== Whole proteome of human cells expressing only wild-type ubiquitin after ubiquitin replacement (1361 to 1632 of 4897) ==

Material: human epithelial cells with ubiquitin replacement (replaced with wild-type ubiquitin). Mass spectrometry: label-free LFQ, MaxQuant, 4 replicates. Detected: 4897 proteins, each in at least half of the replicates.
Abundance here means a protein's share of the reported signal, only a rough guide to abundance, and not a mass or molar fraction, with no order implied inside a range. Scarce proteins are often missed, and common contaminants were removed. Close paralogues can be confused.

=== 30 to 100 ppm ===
gene,protein id,protein name
AASDHPPT,Q9NRN7,L-aminoadipate-semialdehyde dehydrogenase-phosphopantetheinyl transferase
ABCD3,P28288,ATP-binding cassette sub-family D member 3
ABHD10,Q9NUJ1,"Palmitoyl-protein thioesterase ABHD10, mitochondrial"
ACAA2,P42765,"3-ketoacyl-CoA thiolase, mitochondrial"
ACOT7,O00154,Cytosolic acyl coenzyme A thioester hydrolase
ACSL4,O60488,Long-chain-fatty-acid--CoA ligase 4
ADGRB1,O14514,Adhesion G protein-coupled receptor B1
ADK,P55263,Adenosine kinase
ADNP,Q9H2P0,Activity-dependent neuroprotector homeobox protein
AHCTF1,Q8WYP5,Protein ELYS
AHCYL1/AHCYL2,O43865,S-adenosylhomocysteine hydrolase-like protein 1
AK3,Q9UIJ7,"GTP:AMP phosphotransferase AK3, mitochondrial"
ANP32E,Q9BTT0,Acidic leucine-rich nuclear phosphoprotein 32 family member E
AP1M1,Q9BXS5,AP-1 complex subunit mu-1
APRT,P07741,Adenine phosphoribosyltransferase
ARFGAP1,Q8N6T3,ADP-ribosylation factor GTPase-activating protein 1
ARHGAP29,Q52LW3,Rho GTPase-activating protein 29
ARID1A,O14497,AT-rich interactive domain-containing protein 1A
ARL6IP5,O75915,PRA1 family protein 3
ARMC10,Q8N2F6,Armadillo repeat-containing protein 10
ARPC1B,O15143,Actin-related protein 2/3 complex subunit 1B
ARPC4,P59998,Actin-related protein 2/3 complex subunit 4
ATAD2,Q6PL18,ATPase family AAA domain-containing protein 2
ATP5F1E/ATP5F1EP2,P56381,"ATP synthase F(1) complex subunit epsilon, mitochondrial"
ATP6V1B2,P21281,"V-type proton ATPase subunit B, brain isoform"
BRAT1,Q6PJG6,Integrator complex assembly factor BRAT1
BZW2,Q9Y6E2,eIF5-mimic protein 1
C11orf68,Q9H3H3,UPF0696 protein C11orf68
CCDC51,Q96ER9,Mitochondrial potassium channel
CCNT1,O60563,Cyclin-T1
CD2AP,Q9Y5K6,CD2-associated protein
CDK11B,P21127,Cyclin-dependent kinase 11B
CDK2,P24941,Cyclin-dependent kinase 2
CETN2,P41208,Centrin-2
CFL2,Q9Y281,Cofilin-2
CHAMP1,Q96JM3,Chromosome alignment-maintaining phosphoprotein 1
CHCHD3,Q9NX63,MICOS complex subunit MIC19
CIAPIN1,Q6FI81,Anamorsin
CMSS1,Q9BQ75,Protein CMSS1
CNOT1,A5YKK6,CCR4-NOT transcription complex subunit 1
CNP,P09543,"2',3'-cyclic-nucleotide 3'-phosphodiesterase"
COA7,Q96BR5,Cytochrome c oxidase assembly factor 7
COIL,P38432,Coilin
COMMD3,Q9UBI1,COMM domain-containing protein 3
COPE,O14579,Coatomer subunit epsilon
COPG2,Q9UBF2,Coatomer subunit gamma-2
COPS6,Q7L5N1,COP9 signalosome complex subunit 6
CUL1,Q13616,Cullin-1
CUL2,Q13617,Cullin-2
CWC27,Q6UX04,Spliceosome-associated protein CWC27 homolog
DAGLB,Q8NCG7,Diacylglycerol lipase-beta
DBI,P07108,Acyl-CoA-binding protein
DDB2,Q92466,DNA damage-binding protein 2
DDX19A,Q9NUU7,ATP-dependent RNA helicase DDX19A
DDX24,Q9GZR7,ATP-dependent RNA helicase DDX24
DDX39A,O00148,ATP-dependent RNA helicase DDX39A
DDX50,Q9BQ39,ATP-dependent RNA helicase DDX50
DECR1,Q16698,"2,4-dienoyl-CoA reductase [(3E)-enoyl-CoA-producing], mitochondrial"
DFFA,O00273,DNA fragmentation factor subunit alpha
DHX29,Q7Z478,ATP-dependent RNA helicase DHX29
DHX38,Q92620,Pre-mRNA-splicing factor ATP-dependent RNA helicase PRP16
DIAPH1,O60610,Protein diaphanous homolog 1
DIS3,Q9Y2L1,Exosome complex exonuclease RRP44
DNAJA3,Q96EY1,"DnaJ homolog subfamily A member 3, mitochondrial"
DNPEP,Q9ULA0,Aspartyl aminopeptidase
DSTN,P60981,Destrin
DYNC1LI1,Q9Y6G9,Cytoplasmic dynein 1 light intermediate chain 1
DYNLL1,P63167,"Dynein light chain 1, cytoplasmic"
EBP,Q15125,"3-beta-hydroxysteroid-Delta(8),Delta(7)-isomerase"
EHD4,Q9H223,EH domain-containing protein 4
EIF2B1,Q14232,Translation initiation factor eIF2B subunit alpha
EIF2B2,P49770,Translation initiation factor eIF2B subunit beta
EIF2S2,P20042,Eukaryotic translation initiation factor 2 subunit 2
ELAC2,Q9BQ52,Zinc phosphodiesterase ELAC protein 2
EMD,P50402,Emerin
ERAL1,O75616,"GTPase Era, mitochondrial"
ESF1,Q9H501,ESF1 homolog
EXOSC7,Q15024,Exosome complex component RRP42
FAM162A,Q96A26,Protein FAM162A
FASTKD2,Q9NYY8,"FAST kinase domain-containing protein 2, mitochondrial"
FLII,Q13045,Protein flightless-1 homolog
FLOT2,Q14254,Flotillin-2
GALE,Q14376,UDP-glucose 4-epimerase
GAR1,Q9NY12,H/ACA ribonucleoprotein complex subunit 1
GBF1,Q92538,Golgi-specific brefeldin A-resistance guanine nucleotide exchange factor 1
GEMIN4,P57678,Gem-associated protein 4
GGH,Q92820,Gamma-glutamyl hydrolase
GNAI3,P08754,Guanine nucleotide-binding protein G(i) subunit alpha-3
GORASP2,Q9H8Y8,Golgi reassembly-stacking protein 2
GPRC5A,Q8NFJ5,Retinoic acid-induced protein 3
GRWD1,Q9BQ67,Glutamate-rich WD repeat-containing protein 1
GSTZ1,O43708,Maleylacetoacetate isomerase
GTF2F2,P13984,General transcription factor IIF subunit 2
GTF2I,P78347,General transcription factor II-I
HDGFL2,Q7Z4V5,Hepatoma-derived growth factor-related protein 2
HDHD5,Q9BXW7,Haloacid dehalogenase-like hydrolase domain-containing 5
HEBP1,Q9NRV9,Heme-binding protein 1
HGS,O14964,Hepatocyte growth factor-regulated tyrosine kinase substrate
HINT2,Q9BX68,Adenosine 5'-monophosphoramidase HINT2
IKBIP,Q70UQ0,Inhibitor of nuclear factor kappa-B kinase-interacting protein
IL18,Q14116,Interleukin-18
ILK,Q13418,Scaffold protein ILK
IMP3,Q9NV31,U3 small nucleolar ribonucleoprotein protein IMP3
IMPDH1,P20839,Inosine-5'-monophosphate dehydrogenase 1
INCENP,Q9NQS7,Inner centromere protein
IPO9,Q96P70,Importin-9
IST1,P53990,IST1 homolog
ITGB4,P16144,Integrin beta-4
ITGB5,P18084,Integrin beta-5
ITGB6,P18564,Integrin beta-6
IVD,P26440,"Isovaleryl-CoA dehydrogenase, mitochondrial"
KDM1A,O60341,Lysine-specific histone demethylase 1A
KPNA3,O00505,Importin subunit alpha-4
KPNA6/KPNA5,O60684,Importin subunit alpha-7
LARS2,Q15031,"Leucine--tRNA ligase, mitochondrial"
LAS1L,Q9Y4W2,Ribosomal biogenesis protein LAS1L
LGALS3,P17931,Galectin-3
LGALS3BP,Q08380,Galectin-3-binding protein
LIG3,P49916,DNA ligase 3
LSG1,Q9H089,Large subunit GTPase 1 homolog
MAK16,Q9BXY0,Protein MAK16 homolog
MAPK1,P28482,Mitogen-activated protein kinase 1
MAT2B,Q9NZL9,Methionine adenosyltransferase 2 subunit beta
MBNL1,Q9NR56,Muscleblind-like protein 1
MCTS1,Q9ULC4,Malignant T-cell-amplified sequence 1
MDC1,Q14676,Mediator of DNA damage checkpoint protein 1
MDN1,Q9NU22,Midasin
MFAP1,P55081,Microfibrillar-associated protein 1
MIX23,Q4VC31,Protein MIX23
MLEC,Q14165,Malectin
MLH1,P40692,DNA mismatch repair protein Mlh1
MPRIP,Q6WCQ1,Myosin phosphatase Rho-interacting protein
MRM1,Q6IN84,"rRNA methyltransferase 1, mitochondrial"
MRPL11,Q9Y3B7,Large ribosomal subunit protein uL11m
MRPL13,Q9BYD1,Large ribosomal subunit protein uL13m
MRPL27,Q9P0M9,Large ribosomal subunit protein bL27m
MRPL44,Q9H9J2,Large ribosomal subunit protein mL44
MRPL47,Q9HD33,Large ribosomal subunit protein uL29m
MRPL49,Q13405,Large ribosomal subunit protein mL49
MRPL9,Q9BYD2,Large ribosomal subunit protein bL9m
MRPS5,P82675,Small ribosomal subunit protein uS5m
MRPS6,P82932,Small ribosomal subunit protein bS6m
MTDH,Q86UE4,Protein LYRIC
MYDGF,Q969H8,Myeloid-derived growth factor
NCAPH,Q15003,Condensin complex subunit 2
NCKAP1,Q9Y2A7,Nck-associated protein 1
NDUFA10,O95299,"NADH dehydrogenase [ubiquinone] 1 alpha subcomplex subunit 10, mitochondrial"
NDUFA4,O00483,Cytochrome c oxidase subunit NDUFA4
NDUFA6,P56556,NADH dehydrogenase [ubiquinone] 1 alpha subcomplex subunit 6
NEDD4L,Q96PU5,E3 ubiquitin-protein ligase NEDD4-like
NFKB2,Q00653,Nuclear factor NF-kappa-B p100 subunit
NIBAN2,Q96TA1,Protein Niban 2
NME7,Q9Y5B8,Nucleoside diphosphate kinase homolog 7
NOL9,Q5SY16,Polynucleotide 5'-hydroxyl-kinase NOL9
NOTCH2,Q04721,Neurogenic locus notch homolog protein 2
NSUN5,Q96P11,28S rRNA (cytosine-C(5))-methyltransferase
NUP43,Q8NFH3,Nucleoporin Nup43
NUP50,Q9UKX7,Nuclear pore complex protein Nup50
NUP54,Q7Z3B4,Nucleoporin p54
NUP62,P37198,Nuclear pore glycoprotein p62
NXF1,Q9UBU9,Nuclear RNA export factor 1
OGFOD1,Q8N543,Prolyl 3-hydroxylase OGFOD1
OGFR,Q9NZT2,Opioid growth factor receptor
OXSR1,O95747,Serine/threonine-protein kinase OSR1
PAFAH1B2,P68402,Platelet-activating factor acetylhydrolase IB subunit alpha2
PAK2,Q13177,Serine/threonine-protein kinase PAK 2
PCYOX1,Q9UHG3,Prenylcysteine oxidase 1
PEA15,Q15121,Astrocytic phosphoprotein PEA-15
PFKP,Q01813,"ATP-dependent 6-phosphofructokinase, platelet type"
PGM1,P36871,Phosphoglucomutase-1
PGRMC2,O15173,Membrane-associated progesterone receptor component 2
PICALM,Q13492,Phosphatidylinositol-binding clathrin assembly protein
PLP2,Q04941,Proteolipid protein 2
PNPO,Q9NVS9,Pyridoxine-5'-phosphate oxidase
POFUT1,Q9H488,GDP-fucose protein O-fucosyltransferase 1
POGZ,Q7Z3K3,Pogo transposable element with ZNF domain
POLD1,P28340,DNA polymerase delta catalytic subunit
POLDIP3,Q9BY77,Polymerase delta-interacting protein 3
POLR1A,O95602,DNA-directed RNA polymerase I subunit RPA1
POLR1C,O15160,DNA-directed RNA polymerases I and III subunit RPAC1
POLR2E,P19388,"DNA-directed RNA polymerases I, II, and III subunit RPABC1"
PON2,Q15165,Serum paraoxonase/arylesterase 2
PPAT,Q06203,Amidophosphoribosyltransferase
PPIH,O43447,Peptidyl-prolyl cis-trans isomerase H
PPP2R1B,P30154,Serine/threonine-protein phosphatase 2A 65 kDa regulatory subunit A beta isoform
PPP3CA/PPP3CB,Q08209,Protein phosphatase 3 catalytic subunit alpha
PQBP1,O60828,Polyglutamine-binding protein 1
PRKRA,O75569,Interferon-inducible double-stranded RNA-dependent protein kinase activator A
PRRC1,Q96M27,Protein PRRC1
RAB8A,P61006,Ras-related protein Rab-8A
RAD21,O60216,Double-strand-break repair protein rad21 homolog
RAI14,Q9P0K7,Ankycorbin
RALA,P11233,Ras-related protein Ral-A
RAP2B,P61225,Ras-related protein Rap-2b
RAVER1,Q8IY67,Ribonucleoprotein PTB-binding 1
RBM17,Q96I25,Splicing factor 45
RBM6,P78332,RNA-binding protein 6
RNF2,Q99496,E3 ubiquitin-protein ligase RING2
RNF20,Q5VTR2,E3 ubiquitin-protein ligase BRE1A
RNH1,P13489,Ribonuclease inhibitor
ROCK2,O75116,Rho-associated protein kinase 2
RPA3,P35244,Replication protein A 14 kDa subunit
RPL26L1,Q9UNX3,Ribosomal protein uL24-like
RPL37A,P61513,Large ribosomal subunit protein eL43
RPS6KA1,Q15418,Ribosomal protein S6 kinase alpha-1
RRAS2,P62070,Ras-related protein R-Ras2
RRM1,P23921,Ribonucleoside-diphosphate reductase large subunit
RRP8,O43159,Ribosomal RNA-processing protein 8
S100A2,P29034,Protein S100-A2
SBDS,Q9Y3A5,Ribosome maturation protein SBDS
SCAF8,Q9UPN6,SR-related and CTD-associated factor 8
SCAMP3,O14828,Secretory carrier-associated membrane protein 3
SEC11A,P67812,Signal peptidase complex catalytic subunit SEC11A
SEC23IP,Q9Y6Y8,SEC23-interacting protein
SEC61A1/SEC61A2,P61619,Protein transport protein Sec61 subunit alpha isoform 1
SEC61B,P60468,Protein transport protein Sec61 subunit beta
SEC63,Q9UGP8,Translocation protein SEC63 homolog
SGTA,O43765,Small glutamine-rich tetratricopeptide repeat-containing protein alpha
SIN3A,Q96ST3,Paired amphipathic helix protein Sin3a
SLC39A14,Q15043,Metal cation symporter ZIP14
SMARCA4,P51532,SWI/SNF-related matrix-associated actin-dependent regulator of chromatin subfamily A member 4
SNX2,O60749,Sorting nexin-2
SNX6,Q9UNH7,Sorting nexin-6
SNX8,Q9Y5X2,Sorting nexin-8
SOAT1,P35610,Sterol O-acyltransferase 1
SPTBN2,O15020,"Spectrin beta chain, non-erythrocytic 2"
SREK1,Q8WXA9,Splicing regulatory glutamine/lysine-rich protein 1
SRI,P30626,Sorcin
SRPRA,P08240,Signal recognition particle receptor subunit alpha
STOM,P27105,Stomatin
SUGT1,Q9Y2Z0,Protein SGT1 homolog
SUMO1,P63165,Small ubiquitin-related modifier 1
TFG,Q92734,Protein TFG
TM9SF2,Q99805,Transmembrane 9 superfamily member 2
TMA7/TMA7B,Q9Y2S6,Translation machinery-associated protein 7
TMED2,Q15363,Transmembrane emp24 domain-containing protein 2
TMED7/TICAM2,Q9Y3B3,Transmembrane emp24 domain-containing protein 7
TMX2,Q9Y320,Thioredoxin-related transmembrane protein 2
TNKS1BP1,Q9C0C2,182 kDa tankyrase-1-binding protein
TOMM5,Q8N4H5,Mitochondrial import receptor subunit TOM5 homolog
TPD52L2,A0A087WYR3,TPD52 like 2
TRIP13,Q15645,Pachytene checkpoint protein 2 homolog
TRMT6,Q9UJA5,tRNA (adenine(58)-N(1))-methyltransferase non-catalytic subunit TRM6
TRMT61A,Q96FX7,tRNA (adenine(58)-N(1))-methyltransferase catalytic subunit TRMT61A
TUBA3E,Q6PEY2,Tubulin alpha-3E chain
TUBG1/TUBG2,P23258,Tubulin gamma-1 chain
TXNL1,O43396,Thioredoxin-like protein 1
UAP1,Q16222,UDP-N-acetylhexosamine pyrophosphorylase
UBE2D3/UBE2D2,P61077,Ubiquitin-conjugating enzyme E2 D3
UBE2K,P61086,Ubiquitin-conjugating enzyme E2 K
UBE2S,Q16763,Ubiquitin-conjugating enzyme E2 S
UBE2V2/UBE2V1,Q15819,Ubiquitin-conjugating enzyme E2 variant 2
UBQLN1,Q9UMX0,Ubiquilin-1
UBXN1,Q04323,UBX domain-containing protein 1
UHRF1,Q96T88,E3 ubiquitin-protein ligase UHRF1
UMPS,P11172,Uridine 5'-monophosphate synthase
USP14,P54578,Ubiquitin carboxyl-terminal hydrolase 14
UTP6,Q9NYH9,U3 small nucleolar RNA-associated protein 6 homolog
VPS26A,O75436,Vacuolar protein sorting-associated protein 26A
VPS29,Q9UBQ0,Vacuolar protein sorting-associated protein 29
VPS4A,Q9UN37,Vacuolar protein sorting-associated protein 4A
WAPL,Q7Z5K2,Wings apart-like protein homolog
WDR46,O15213,WD repeat-containing protein 46
WDR5,P61964,WD repeat-containing protein 5
WDR75,Q8IWA0,WD repeat-containing protein 75
WDR82,Q6UXN9,WD repeat-containing protein 82
XPO5,Q9HAV4,Exportin-5
XPO7,Q9UIA9,Exportin-7
YTHDC1,Q96MU7,YTH domain-containing protein 1
ZC3H11A,O75152,Zinc finger CCCH domain-containing protein 11A
ZFP36L1,Q07352,mRNA decay activator protein ZFP36L1
ZW10,O43264,Centromere/kinetochore protein zw10 homolog